# ATP6V0D1, V-type proton ATPase subunit in Macaca mulatta

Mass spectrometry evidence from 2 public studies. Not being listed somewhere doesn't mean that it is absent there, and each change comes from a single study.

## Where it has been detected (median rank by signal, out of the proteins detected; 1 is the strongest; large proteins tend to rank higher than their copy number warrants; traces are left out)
- superior temporal gyrus  #100 of 6000 (1 study)
- frontal pole  #120 of 6000 (1 study)
- hippocampus  #130 of 5800 (1 study)
- supramarginal gyrus  #140 of 6200 (1 study)
- hypothalamus  #170 of 6100 (1 study)
- pituitary gland  #220 of 7200 (1 study)
- kidney  #440 of 5900 (1 study)
- adrenal gland  #700 of 7100 (1 study)
- dorsolateral prefrontal cortex  #350 of 1100 (1 study)
- entorhinal cortex  #460 of 1300 (1 study)
- lung  #1200 of 6200 (1 study)
- cecum  #1300 of 6500 (1 study)
- primary visual cortex  #620 of 1200 (1 study)
- spleen  #1500 of 6400 (1 study)
- thymus  #1700 of 6800 (1 study)
- skin of back  #1500 of 5300 (1 study)
- fallopian tube  #1700 of 6400 (1 study)
- aortic arch  #1500 of 4800 (1 study)
- facial skin  #1300 of 3400 (1 study)
- carotid artery  #1500 of 4500 (1 study)
- ovary  #1500 of 4400 (1 study)
- duodenum  #1800 of 5900 (1 study)
- stomach  #1900 of 6600 (1 study)
- pancreas  #1800 of 5300 (1 study)
- uterus  #1800 of 4800 (1 study)
- liver  #1800 of 4900 (1 study)
- femoral artery  #1600 of 3500 (1 study)
- femoral vein  #1600 of 3300 (1 study)
- ileocecum  #2400 of 5300 (1 study)
- heart  #1900 of 3300 (1 study)
- thyroid gland  #2700 of 5000 (1 study)